STIP1 Stress-induced-phosphoprotein 1, Sus scrofa

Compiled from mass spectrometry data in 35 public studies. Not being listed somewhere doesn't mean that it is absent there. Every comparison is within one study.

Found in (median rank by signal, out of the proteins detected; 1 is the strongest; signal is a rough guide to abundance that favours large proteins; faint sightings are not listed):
  endometrium	no. 70 of 5100 (1 study)
  IPEC-J2 cells	no. 66 of 2000 (1 study)
  IPEC-J2 cells (Sus scrofa with Salmonella enterica)	no. 71 of 2100 (1 study)
  pancreatic ductal organoids	no. 160 of 8300 (1 study)
  oocytes	no. 100 of 1700 (1 study)
  pituitary gland	no. 200 of 6400 (1 study)
  fermented sausage (Sus scrofa with Lactococcus lactis)	no. 110 of 1900 (1 study)
  cerebral cortex	no. 180 of 4600 (1 study)
  caudate nucleus	no. 240 of 5100 (1 study)
  skeletal muscle	no. 97 of 780 (1 study)
  left ventricle	no. 250 of 5000 (1 study)
  right ventricle	no. 260 of 5000 (1 study)
  anterior pituitary cells	no. 300 of 6400 (1 study)
  left atrium	no. 270 of 5200 (1 study)
  right atrium	no. 280 of 5200 (1 study)
  peripheral blood mononuclear cells	no. 210 of 2800 (1 study)
  pancreas	no. 350 of 6500 (2 studies, 310 to 380)
  airway leukocytes	no. 230 of 2400 (1 study)
  lung	no. 330 of 4200 (2 studies, 260 to 400)
  lung lower lobe	no. 320 of 3200 (1 study)
  longissimus dorsi muscle	no. 400 of 5100 (1 study)
  lung upper lobe	no. 310 of 2900 (1 study)
  kidney	no. 340 of 3300 (1 study)
  jejunum	no. 350 of 3500 (1 study)
  granulosa cells	no. 380 of 3700 (2 studies, 380 to 390)
  lung	no. 360 of 2800 (2 studies, 310 to 400)
  heart left ventricle	no. 340 of 2400 (2 studies, 300 to 390)
  stomach pylorus	no. 380 of 3000 (1 study)
  ileum	no. 410 of 3300 (1 study)
  skeletal muscle	no. 340 of 1900 (2 studies, 320 to 360)
  cecum	no. 480 of 3500 (1 study)
  heart	no. 430 of 2400 (1 study)
  liver	no. 550 of 3700 (2 studies, 390 to 700)
  proximal colon	no. 560 of 3500 (1 study)
  distal colon	no. 550 of 3200 (1 study)
  stomach fundus	no. 540 of 2400 (1 study)
  duodenum	no. 710 of 3500 (1 study)
  blood plasma	no. 510 of 1000 (1 study)
  vocal fold	no. 790 of 1600 (1 study)
  small intestine submucosa	no. 820 of 1300 (1 study)
  breast	no. 1100 of 2200 (1 study)

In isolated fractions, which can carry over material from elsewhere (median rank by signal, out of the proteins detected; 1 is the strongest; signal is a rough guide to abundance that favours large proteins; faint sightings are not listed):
  kidney, cytosol	no. 260 of 1600 (1 study)
  seminal plasma, extracellular vesicles	no. 290 of 1700 (1 study)
  gastric parietal cells, tubulovesicles	no. 450 of 2400 (1 study)
  liver, cytosol	no. 340 of 1300 (1 study)
  gastric parietal cells, stimulation-associated vesicles	no. 490 of 2400 (1 study)

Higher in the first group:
  longissimus dorsi muscle of large-body Lijiang pigs | 6 months vs 0 months old, large-body Lijiang pigs | 2x (n=3)
  longissimus dorsi muscle of small-body Lijiang pigs | 6 months vs 0 months old, small-body Lijiang pigs | 2.1x (n=3)